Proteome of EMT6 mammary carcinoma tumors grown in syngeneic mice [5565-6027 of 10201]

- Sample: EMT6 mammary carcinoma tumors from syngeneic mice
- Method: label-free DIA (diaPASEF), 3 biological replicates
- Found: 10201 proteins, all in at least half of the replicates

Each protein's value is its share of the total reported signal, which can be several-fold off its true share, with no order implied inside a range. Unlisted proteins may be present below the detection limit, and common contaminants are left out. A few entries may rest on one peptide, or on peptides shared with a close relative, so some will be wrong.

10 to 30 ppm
Abt1 (Activator of basal transcription 1); Acbd6 (Acyl-CoA-binding domain-containing protein 6); Adam15 (Disintegrin and metalloproteinase domain-containing protein 15); Anapc2 (Anaphase-promoting complex subunit 2); Antxr1 (Anthrax toxin receptor 1); Arfip2 (Arfaptin-2); Arhgap27 (Rho GTPase-activating protein 27); Bet1l (BET1-like protein).
Cars2 (Probable cysteine--tRNA ligase, mitochondrial); Ccl9 (C-C motif chemokine 9); Chpt1 (Cholinephosphotransferase 1); Chst11 (Carbohydrate sulfotransferase 11); Cyld (Ubiquitin carboxyl-terminal hydrolase CYLD); Dcxr (L-xylulose reductase); Epm2aip1 (EPM2A-interacting protein 1); Gins4 (DNA replication complex GINS protein SLD5).
Gpalpp1 (GPALPP motifs-containing protein 1); Hmgb3 (High mobility group protein B3); Hspa12a (Heat shock 70 kDa protein 12A); Hspa1l (Heat shock 70 kDa protein 1-like); Itpr2 (Inositol 1,4,5-trisphosphate-gated calcium channel ITPR2); Lama3 (Laminin subunit alpha-3); Lamb3 (Laminin subunit beta-3); Mad2l1bp (MAD2L1-binding protein).
Mlst8 (Target of rapamycin complex subunit LST8); Mrpl55 (Large ribosomal subunit protein mL55); Mtx2 (Metaxin-2); Nhlrc3 (NHL repeat-containing protein 3); Nme7 (Nucleoside diphosphate kinase homolog 7); Nop53 (Ribosome biogenesis protein NOP53); Polr1d (DNA-directed RNA polymerases I and III subunit RPAC2); Q9CYI0 (Protein Njmu-R1).
Rbck1 (RanBP-type and C3HC4-type zinc finger-containing protein 1); Rpap1 (RNA polymerase II-associated protein 1); Scara5 (Scavenger receptor class A member 5); Selenop (Selenoprotein P); Slc31a1 (High affinity copper uptake protein 1); Slc35c1 (GDP-fucose transporter 1); Slc38a7 (Sodium-coupled neutral amino acid transporter 7); Slc49a4 (Solute carrier family 49 member 4).
Smarcad1 (SWI/SNF-related matrix-associated actin-dependent regulator of chromatin subfamily A containing DEAD/H box 1); Stx16 (Syntaxin-16); Stxbp6 (Syntaxin-binding protein 6); Surf2 (Surfeit locus protein 2); Tor4a (Torsin-4A); Tp53rkb (EKC/KEOPS complex subunit Tp53rkb); Wdr54 (WD repeat-containing protein 54); Znf512 (Zinc finger protein 512).
Znhit6 (Box C/D snoRNA protein 1); Zyg11b (Protein zyg-11 homolog B).

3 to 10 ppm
Aagab (Alpha- and gamma-adaptin-binding protein p34); Aamdc (Mth938 domain-containing protein); Aasdhppt (L-aminoadipate-semialdehyde dehydrogenase-phosphopantetheinyl transferase); Abca1 (Phospholipid-transporting ATPase ABCA1); Abcg2 (Broad substrate specificity ATP-binding cassette transporter ABCG2); Abhd10 (Palmitoyl-protein thioesterase ABHD10, mitochondrial); Abhd5 (1-acylglycerol-3-phosphate O-acyltransferase ABHD5); Adam12 (Disintegrin and metalloproteinase domain-containing protein 12); Adam8 (Disintegrin and metalloproteinase domain-containing protein 8); Adck1 (AarF domain-containing protein kinase 1); Adcy7 (Adenylate cyclase type 7); Adgra3 (Adhesion G protein-coupled receptor A3); Adgrg3 (Adhesion G protein-coupled receptor G3); Agtpbp1 (Cytosolic carboxypeptidase 1); Aig1 (Androgen-induced gene 1 protein).
Akap8l (A-kinase anchor protein 8-like); Akirin1 (Akirin-1); Aktip (AKT-interacting protein); Aldh1b1 (Aldehyde dehydrogenase X, mitochondrial); Alg6 (Dolichyl pyrophosphate Man9GlcNAc2 alpha-1,3-glucosyltransferase); Ammecr1 (Nuclear protein AMMECR1); Ankrd40 (Ankyrin repeat domain-containing protein 40); Ap1g2 (AP-1 complex subunit gamma-like 2); Ap4e1 (AP-4 complex subunit epsilon-1); Ap4s1 (AP-4 complex subunit sigma-1); Aplp2 (Amyloid beta precursor like protein 2); Apob (Apolipoprotein B-100); Apoc2 (Apolipoprotein C-II); Apof (Apolipoprotein F); Arfrp1 (ADP-ribosylation factor-related protein 1).
Arhgap15 (Rho GTPase-activating protein 15); Arhgap6 (Rho GTPase-activating protein 6); Arhgef10l (Rho guanine nucleotide exchange factor 10-like protein); Ark2n (Protein ARK2N); Arl4c (ADP-ribosylation factor-like protein 4C); B3GNT2 (N-acetyllactosaminide beta-1,3-N-acetylglucosaminyltransferase 2); Bacc1 (BPTF-associated chromatin complex component 1); Bcar3 (Breast cancer anti-estrogen resistance protein 3 homolog); Bloc1s3 (Biogenesis of lysosome-related organelles complex 1 subunit 3); Brd7 (Bromodomain-containing protein 7); Brd8 (Bromodomain-containing protein 8); Brd9 (Bromodomain-containing protein 9); Bri3 (Membrane protein BRI3); Bscl2 (Seipin); Bsdc1 (BSD domain-containing protein 1).
Btd (Biotinidase); C1qtnf3 (Complement C1q tumor necrosis factor-related protein 3); C2cd5 (C2 domain-containing protein 5); C3ar1 (C3a anaphylatoxin chemotactic receptor); Cacfd1 (Calcium channel flower homolog); Camlg (Guided entry of tail-anchored proteins factor CAMLG); Ccdc171 (Coiled-coil domain-containing protein 171); Ccdc43 (Coiled-coil domain-containing protein 43); Ccdc50 (Coiled-coil domain-containing protein 50); Ccdc88b (Coiled-coil domain-containing protein 88B); Ccdc9 (Coiled-coil domain-containing protein 9); Ccl8 (C-C motif chemokine 8); Ccn2 (CCN family member 2); Ccny (Cyclin-Y); Ccpg1 (Cell cycle progression protein 1).
Cd274 (Programmed cell death 1 ligand 1); Cdc37l1 (Hsp90 co-chaperone Cdc37-like 1); Cdc42ep5 (Cdc42 effector protein 5); Cdca8 (Borealin); Cdh4 (Cadherin-4); Cdyl (Chromodomain Y-like protein); Cdyl2 (Chromodomain Y-like protein 2); CEFIP (Cardiac-enriched FHL2-interacting protein); Cep170b (Centrosomal protein of 170 kDa protein B); Cers6 (Ceramide synthase 6); Cetn2 (Centrin-2); Chst12 (Carbohydrate sulfotransferase 12); Chsy1 (Chondroitin sulfate synthase 1); Churc1 (Protein Churchill); Cldn5 (Claudin-5).
Clec4a (C-type lectin domain family 4 member A); Cln5 (Bis(monoacylglycero)phosphate synthase CLN5); Cnnm2 (Metal transporter CNNM2); Cnot6l (CCR4-NOT transcription complex subunit 6-like); Cnot8 (CCR4-NOT transcription complex subunit 8); Cnrip1 (CB1 cannabinoid receptor-interacting protein 1); Col7a1 (Collagen alpha-1(VII) chain); Commd6 (COMM domain-containing protein 6); Creld1 (Protein disulfide isomerase Creld1); Cryzl2 (Quinone oxidoreductase-like protein 2); Csgalnact2 (Chondroitin sulfate N-acetylgalactosaminyltransferase 2); Cspg4 (Chondroitin sulfate proteoglycan 4); Ctu1 (Cytoplasmic tRNA 2-thiolation protein 1); Cuedc2 (CUE domain-containing protein 2); Cyth2 (Cytohesin-2).
D17h6s53e (Uncharacterized protein C6orf47 homolog); Dcaf5 (DDB1- and CUL4-associated factor 5); Dcp1a (mRNA-decapping enzyme 1A); Dennd1a (DENN domain-containing protein 1A); Dennd2a (DENN domain-containing protein 2A); Deup1 (Deuterosome assembly protein 1); Dgke (Diacylglycerol kinase epsilon); Dgkz (Diacylglycerol kinase zeta); Dhrs11 (Dehydrogenase/reductase SDR family member 11); Dnajc14 (DnaJ homolog subfamily C member 14); Dnttip1 (Deoxynucleotidyltransferase terminal-interacting protein 1); Dock4 (Dedicator of cytokinesis protein 4); Dok2 (Docking protein 2); Dpep1 (Dipeptidase 1); Dpp4 (Dipeptidyl peptidase 4).
DSCC1 (Sister chromatid cohesion protein DCC1); Dsp (Desmoplakin); Dusp12 (Dual specificity protein phosphatase 12); Dusp3 (Dual specificity protein phosphatase 3); Dyrk1a (Dual specificity tyrosine-phosphorylation-regulated kinase 1A); Ell (RNA polymerase II elongation factor ELL); Elovl5 (Very long chain fatty acid elongase 5); Emp1 (Epithelial membrane protein 1); Enpp5 (Ectonucleotide pyrophosphatase/phosphodiesterase family member 5); Entpd3 (Ectonucleoside triphosphate diphosphohydrolase 3); Entpd5 (Ectonucleoside triphosphate diphosphohydrolase 5); Ep400 (E1A-binding protein p400); Epha1 (Ephrin type-A receptor 1); Ercc2 (General transcription and DNA repair factor IIH helicase subunit XPD); Exoc6 (Exocyst complex component 6).
Exosc5 (Exosome complex component RRP46); Ezh2 (Histone-lysine N-methyltransferase EZH2); F12 (Coagulation factor XII); Faim (Fas apoptotic inhibitory molecule 1); Fam20a (Pseudokinase FAM20A); Farp2 (FERM, ARHGEF and pleckstrin domain-containing protein 2); Fbxo7 (F-box only protein 7); Fer (Tyrosine-protein kinase Fer); Ferry3 (FERRY endosomal RAB5 effector complex subunit 3); Fgfr1op2 (FGFR1 oncogene partner 2 homolog); Fibp (Acidic fibroblast growth factor intracellular-binding protein); Fkbp14 (Peptidyl-prolyl cis-trans isomerase FKBP14); Fpr1 (fMet-Leu-Phe receptor); Fstl3 (Follistatin-related protein 3); Gaa (Lysosomal alpha-glucosidase).
Gadd45gip1 (Large ribosomal subunit protein mL64); Galm (Galactose mutarotase); Galt (Galactose-1-phosphate uridylyltransferase); Gas7 (Growth arrest-specific protein 7); Gcfc2 (Intron Large complex component GCFC2); Gemin2 (Gem-associated protein 2); Gga2 (ADP-ribosylation factor-binding protein GGA2); Gga3 (ADP-ribosylation factor-binding protein GGA3); Ggcx (Vitamin K-dependent gamma-carboxylase); Gins2 (DNA replication complex GINS protein PSF2); Gins3 (DNA replication complex GINS protein PSF3); Gjb3 (Gap junction beta-3 protein); Gnl3l (Guanine nucleotide-binding protein-like 3-like protein); Gnptg (N-acetylglucosamine-1-phosphotransferase subunit gamma); Golga4 (Golgin subfamily A member 4).
Gp1ba (Platelet glycoprotein Ib alpha chain); Gp9 (Platelet glycoprotein IX); Gpam (Glycerol-3-phosphate acyltransferase 1, mitochondrial); Gpat4 (Glycerol-3-phosphate acyltransferase 4); Gpd1 (Glycerol-3-phosphate dehydrogenase [NAD(+)], cytoplasmic); Gpr108 (Protein GPR108); Grk5 (G protein-coupled receptor kinase 5); Gsdme (Gasdermin-E); Guf1 (Translation factor Guf1, mitochondrial); Haus3 (HAUS augmin-like complex subunit 3); Haus4 (HAUS augmin-like complex subunit 4); Haus8 (HAUS augmin-like complex subunit 8); Hint2 (Adenosine 5'-monophosphoramidase HINT2); Hint3 (Adenosine 5'-monophosphoramidase HINT3); Hmcn1 (Hemicentin-1).
Hscb (Iron-sulfur cluster co-chaperone protein HscB); Hvcn1 (Voltage-gated hydrogen channel 1); Hycc1 (Hyccin); Igf2bp3 (Insulin-like growth factor 2 mRNA-binding protein 3); Ikzf1 (DNA-binding protein Ikaros); Il1rn (Interleukin-1 receptor antagonist protein); Irak4 (Interleukin-1 receptor-associated kinase 4); Irf5 (Interferon regulatory factor 5); Jmjd8 (JmjC domain-containing protein 8); Jmy (Junction-mediating and -regulatory protein); Katna1 (Katanin p60 ATPase-containing subunit A1); Kcmf1 (E3 ubiquitin-protein ligase KCMF1); Kcnab1 (Voltage-gated potassium channel subunit beta-1); Kctd1 (BTB/POZ domain-containing protein KCTD1); Kdm5a (Lysine-specific demethylase 5A).
Kin (DNA/RNA-binding protein KIN17); Klhl22 (Kelch-like protein 22); Klra2 (Killer cell lectin-like receptor 2); Kri1 (Protein KRI1 homolog); Large1 (Xylosyl- and glucuronyltransferase LARGE1); Lars2 (Probable leucine--tRNA ligase, mitochondrial); Lpar1 (Lysophosphatidic acid receptor 1); LRWD1 (Leucine-rich repeat and WD repeat-containing protein 1); Lztr1 (Leucine-zipper-like transcriptional regulator 1); Map1lc3a (Microtubule-associated protein 1 light chain 3 alpha); Mapk1ip1l (MAPK-interacting and spindle-stabilizing protein-like); Masp2 (Mannan-binding lectin serine protease 2); Mast2 (Microtubule-associated serine/threonine-protein kinase 2); Mast4 (Microtubule-associated serine/threonine-protein kinase 4); Matn2 (Matrilin-2).
Max (Protein max); Mbtps2 (Membrane-bound transcription factor site-2 protease); Mcpt2 (Mast cell protease 2); Meaf6 (Chromatin modification-related protein MEAF6); Med18 (Mediator of RNA polymerase II transcription subunit 18); Med22 (Mediator of RNA polymerase II transcription subunit 22); Med25 (Mediator of RNA polymerase II transcription subunit 25); Med27 (Mediator of RNA polymerase II transcription subunit 27); Men1 (Menin); Mepce (7SK snRNA methylphosphate capping enzyme); Mettl17 (Ribosome assembly protein METTL17, mitochondrial); Mettl26 (Methyltransferase-like 26); Mex3d (RNA-binding protein MEX3D); Mgarp (Protein MGARP); Mgat4b (Alpha-1,3-mannosyl-glycoprotein 4-beta-N-acetylglucosaminyltransferase B).
Mkrn1 (E3 ubiquitin-protein ligase makorin-1); Mmgt1 (ER membrane protein complex subunit 5); Mnat1 (CDK-activating kinase assembly factor MAT1); Mphosph8 (M-phase phosphoprotein 8); Mpp7 (MAGUK p55 subfamily member 7); Mrgbp (MRG/MORF4L-binding protein); Mrgpra2b (Mas-related G-protein coupled receptor member A2B); Mrps14 (Small ribosomal subunit protein uS14m); Mrps18c (Small ribosomal subunit protein bS18m); Msx1 (Homeobox protein MSX-1); Mtcl2 (Microtubule cross-linking factor 2); Mterf3 (Transcription termination factor 3, mitochondrial); Mthfsd (Methenyltetrahydrofolate synthase domain-containing protein); Ndufaf5 (Arginine-hydroxylase NDUFAF5, mitochondrial); Nme4 (Nucleoside diphosphate kinase, mitochondrial).
Npr1 (Atrial natriuretic peptide receptor 1); Nsmce3 (Non-structural maintenance of chromosomes element 3 homolog); Nubpl (Iron-sulfur cluster transfer protein NUBPL); Nudt16 (U8 snoRNA-decapping enzyme); Nxt1 (NTF2-related export protein 1); Olr1 (Oxidized low-density lipoprotein receptor 1); Oma1 (Metalloendopeptidase OMA1, mitochondrial); Orm1 (Alpha-1-acid glycoprotein 1); Osbpl1a (Oxysterol-binding protein-related protein 1); Otud6b (Deubiquitinase OTUD6B); P01638 (Ig kappa chain V-V region L6); P01741 (Ig heavy chain V region); P01756 (Ig heavy chain V region MOPC 104E); P01787 (Ig heavy chain V regions TEPC 15/S107/HPCM1/HPCM2/HPCM3); P2ry2 (P2Y purinoceptor 2).
P33monox (Putative monooxygenase p33MONOX); Pacc1 (Proton-activated chloride channel); Pak4 (Serine/threonine-protein kinase PAK 4); Pals1 (Protein PALS1); Pank2 (Pantothenate kinase 2, mitochondrial); Pank3 (Pantothenate kinase 3); Pcnt (Pericentrin); Pde2a (cGMP-dependent 3',5'-cyclic phosphodiesterase); Pde4dip (Myomegalin); Pdrg1 (p53 and DNA damage-regulated protein 1); Pdss2 (All trans-polyprenyl-diphosphate synthase PDSS2); Pdzd11 (PDZ domain-containing protein 11); Phf11 (PHD finger protein 11); Phkb (Phosphorylase b kinase regulatory subunit beta); Pik3cb (Phosphatidylinositol 4,5-bisphosphate 3-kinase catalytic subunit beta isoform).
Pkp2 (Plakophilin-2); Plcl2 (Inactive phospholipase C-like protein 2); Plin4 (Perilipin-4); Pnpla8 (Calcium-independent phospholipase A2-gamma); Pole (DNA polymerase epsilon catalytic subunit A); Polr1e (DNA-directed RNA polymerase I subunit RPA49); Polr3c (DNA-directed RNA polymerase III subunit RPC3); Polr3e (DNA-directed RNA polymerase III subunit RPC5); Polr3f (DNA-directed RNA polymerase III subunit RPC6); Ppm1l (Protein phosphatase 1L); Prmt6 (Protein arginine N-methyltransferase 6); Prodh (Proline dehydrogenase 1, mitochondrial); Prss8 (Prostasin); Pten (Phosphatidylinositol 3,4,5-trisphosphate 3-phosphatase and dual-specificity protein phosphatase PTEN); Q3TQI7 (Splicing factor C9orf78 homolog).
Q8C5K5 (Uncharacterized protein CXorf38 homolog); Qrich1 (Transcriptional regulator QRICH1); Rab27b (Ras-related protein Rab-27B); Rab2b (Ras-related protein Rab-2B); Rabgef1 (Rab5 GDP/GTP exchange factor); Rai1 (Retinoic acid-induced protein 1); Rasip1 (Ras-interacting protein 1); Rassf1 (Ras association domain-containing protein 1); Rbbp6 (E3 ubiquitin-protein ligase RBBP6); Rbm15b (Putative RNA-binding protein 15B); Rbm33 (RNA-binding protein 33); Rbm47 (RNA-binding protein 47); Rcbtb1 (RCC1 and BTB domain-containing protein 1); Rcbtb2 (RCC1 and BTB domain-containing protein 2); Rchy1 (RING finger and CHY zinc finger domain-containing protein 1).
Renbp (N-acylglucosamine 2-epimerase); Rfc1 (Replication factor C subunit 1); Rhod (Rho-related GTP-binding protein RhoD); Rictor (Rapamycin-insensitive companion of mTOR); Rif1 (Telomere-associated protein RIF1); Rin3 (Ras and Rab interactor 3); Rint1 (RAD50-interacting protein 1); Riox2 (Ribosomal oxygenase 2); Rmnd1 (Required for meiotic nuclear division protein 1 homolog); Rnf11 (RING finger protein 11); Rnf170 (E3 ubiquitin-protein ligase RNF170); Rnf31 (E3 ubiquitin-protein ligase RNF31); Rnft1 (E3 ubiquitin-protein ligase RNFT1); Rpp14 (Ribonuclease P protein subunit p14); Rps19bp1 (Active regulator of SIRT1).
Rrm2b (Ribonucleoside-diphosphate reductase subunit M2 B); S100a16 (Protein S100-A16); S1pr2 (Sphingosine 1-phosphate receptor 2); Sacs (Sacsin); Samd4b (Protein Smaug homolog 2); Sbno2 (Protein strawberry notch homolog 2); Scd1 (Acyl-CoA desaturase 1); Sclt1 (Sodium channel and clathrin linker 1); Sdc2 (Syndecan-2); Sdf4 (45 kDa calcium-binding protein); Sdhaf3 (Succinate dehydrogenase assembly factor 3, mitochondrial); Sema3a (Semaphorin-3A); Senp1 (Sentrin-specific protease 1); Setdb1 (Histone-lysine N-methyltransferase SETDB1); Sgf29 (SAGA-associated factor 29).
Sh3bgrl2 (SH3 domain-binding glutamic acid-rich-like protein 2); Shld1 (Shieldin complex subunit 1); Sipa1l1 (Signal-induced proliferation-associated 1-like protein 1); Slc10a7 (Sodium/bile acid cotransporter 7); Slc15a4 (Solute carrier family 15 member 4); Slc25a36 (Solute carrier family 25 member 36); Slc2a6 (Solute carrier family 2, facilitated glucose transporter member 6); Slc35a1 (CMP-sialic acid transporter); Slc35a2 (UDP-galactose translocator); Slc4a4 (Electrogenic sodium bicarbonate cotransporter 1); Slx9 (Ribosome biogenesis protein SLX9 homolog); Smim7 (Small integral membrane protein 7); Smndc1 (Survival of motor neuron-related-splicing factor 30); Snip1 (Smad nuclear-interacting protein 1); Snx24 (Sorting nexin-24).
Snx30 (Sorting nexin-30); Sp3 (Transcription factor Sp3); Sphk2 (Sphingosine kinase 2); Spi1 (Transcription factor PU.1); St3gal4 (CMP-N-acetylneuraminate-beta-galactosamide-alpha-2,3-sialyltransferase 4); Stx11 (Syntaxin-11); Supt7l (STAGA complex 65 subunit gamma); Sytl1 (Synaptotagmin-like protein 1); Tacc2 (Transforming acidic coiled-coil-containing protein 2); Tada3 (Transcriptional adapter 3); Taf2 (Transcription initiation factor TFIID subunit 2); Taf6 (Transcription initiation factor TFIID subunit 6); Tanc1 (Protein TANC1); Tank (TRAF family member-associated NF-kappa-B activator); Tbl1xr1 (F-box-like/WD repeat-containing protein TBL1XR1).
Tbpl1 (TATA box-binding protein-like 1); Tecpr1 (Tectonin beta-propeller repeat-containing protein 1); Tenm4 (Teneurin-4); Tfe3 (Transcription factor E3); Thtpa (Thiamine-triphosphatase); Timm10b (Mitochondrial import inner membrane translocase subunit Tim10 B); Tma16 (Translation machinery-associated protein 16); Tmco6 (Transmembrane and coiled-coil domain-containing protein 6); Tmem104 (Transmembrane protein 104); Tmem135 (Transmembrane protein 135); Tmem176b (Transmembrane protein 176B); Tmem230 (Transmembrane protein 230); Tmem256 (Transmembrane protein 256); Tmem35b (Transmembrane protein 35B); Tmem38b (Trimeric intracellular cation channel type B).
Tmem59 (Transmembrane protein 59); Tnfaip8l1 (Tumor necrosis factor alpha-induced protein 8-like protein 1); Tnnc2 (Troponin C, skeletal muscle); Tppp3 (Tubulin polymerization-promoting protein family member 3); Tprkb (EKC/KEOPS complex subunit Tprkb); Traf7 (E3 ubiquitin-protein ligase TRAF7); Trappc10 (Trafficking protein particle complex subunit 10); Trim11 (E3 ubiquitin-protein ligase TRIM11); Trim14 (Tripartite motif-containing protein 14); Trim65 (E3 ubiquitin-protein ligase TRIM65); Trip6 (Thyroid receptor-interacting protein 6); Tspan6 (Tetraspanin-6); Ttc39c (Tetratricopeptide repeat protein 39C); Ttc5 (Tetratricopeptide repeat protein 5); Ttc7b (Tetratricopeptide repeat protein 7B).
Ttf2 (Transcription termination factor 2); Ttl (Tubulin--tyrosine ligase); Ubap2 (Ubiquitin-associated protein 2); Ube2a (Ubiquitin-conjugating enzyme E2 A); Ubtd2 (Ubiquitin domain-containing protein 2); Unc13d (Protein unc-13 homolog D); Uqcc3 (Ubiquinol-cytochrome-c reductase complex assembly factor 3); Usp16 (Ubiquitin carboxyl-terminal hydrolase 16); Usp34 (Ubiquitin carboxyl-terminal hydrolase 34); Utp11 (Probable U3 small nucleolar RNA-associated protein 11); Vamp2 (Vesicle-associated membrane protein 2); Vangl1 (Vang-like protein 1); Vars2 (Valine--tRNA ligase, mitochondrial); Vipas39 (Spermatogenesis-defective protein 39 homolog); Vma12 (Vacuolar ATPase assembly protein VMA12).
Vps33b (Vacuolar protein sorting-associated protein 33B); Vrk3 (Serine/threonine-protein kinase VRK3); Vsig10 (V-set and immunoglobulin domain-containing protein 10); Vwf (von Willebrand factor); Was (Actin nucleation-promoting factor WAS); Wasl (Actin nucleation-promoting factor WASL); Wdr89 (WD repeat-containing protein 89); Wipf1 (WAS/WASL-interacting protein family member 1); Wtip (Wilms tumor protein 1-interacting protein); Xylt2 (Xylosyltransferase 2); Ydjc (Carbohydrate deacetylase); Yeats4 (YEATS domain-containing protein 4); Zbtb32 (Zinc finger and BTB domain-containing protein 32); Zc2hc1a (Zinc finger C2HC domain-containing protein 1A); Zdhhc21 (Palmitoyltransferase ZDHHC21).
Zdhhc5 (Palmitoyltransferase ZDHHC5); Zer1 (Protein zer-1 homolog); Zmym4 (Zinc finger MYM-type protein 4); Znf326 (DBIRD complex subunit ZNF326); Znf414 (Zinc finger protein 414); Znf706 (Zinc finger protein 706); Znf865 (Zinc finger protein 865); Zwilch (Protein zwilch homolog).